Dip-C (Dipeptidase C, isoform A), Drosophila melanogaster

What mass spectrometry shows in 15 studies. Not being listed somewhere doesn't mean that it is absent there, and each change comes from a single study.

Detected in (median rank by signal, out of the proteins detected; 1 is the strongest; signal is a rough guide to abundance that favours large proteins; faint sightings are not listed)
- midgut | no. 350 of 1400 (3 studies, 280 to 520)
- larva | no. 1200 of 5100 (2 studies, 1100 to 1300)
- prepupa | no. 1500 of 6900 (1 study)
- embryo | no. 780 of 1600 (1 study)
- S2R+ cells | no. 1400 of 4200 (1 study)
- whole body | no. 1700 of 4900 (2 studies, 1500 to 1800)
- testis | no. 2000 of 5700 (1 study)
- head | no. 2200 of 5300 (3 studies, 1800 to 2700)

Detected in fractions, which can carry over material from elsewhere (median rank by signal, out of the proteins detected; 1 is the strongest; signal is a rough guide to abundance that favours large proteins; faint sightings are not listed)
- L2-4 cells, cytoplasm | no. 770 of 3300 (1 study)

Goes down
- dissected guts of adult male Drosophila melanogaster; P. entomophila infection (16 h) vs uninfected: 2× (n=5)
- dissected guts of adult female Drosophila melanogaster; P. entomophila infection (16 h) vs uninfected: 2.9× (n=5)

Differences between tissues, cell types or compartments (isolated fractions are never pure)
- Drosophila melanogaster; jump muscle vs flight muscle: 1.3× higher (n=2)